Uncharacterized protein (Gm16477), Mus musculus

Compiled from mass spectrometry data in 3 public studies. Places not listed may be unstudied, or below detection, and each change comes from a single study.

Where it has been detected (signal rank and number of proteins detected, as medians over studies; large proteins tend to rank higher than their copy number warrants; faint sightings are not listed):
- cortical astrocytes [rank 270 of 1200 (1 study)]

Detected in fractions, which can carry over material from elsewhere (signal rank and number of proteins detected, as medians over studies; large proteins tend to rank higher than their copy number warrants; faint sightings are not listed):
- bone marrow-derived dendritic cells, phagosomes [rank 100 of 2300 (1 study)]

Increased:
- angiotensin II infusion vs saline [aorta segments of adult male Ldlr-/- mice]: 1.7x (n=48)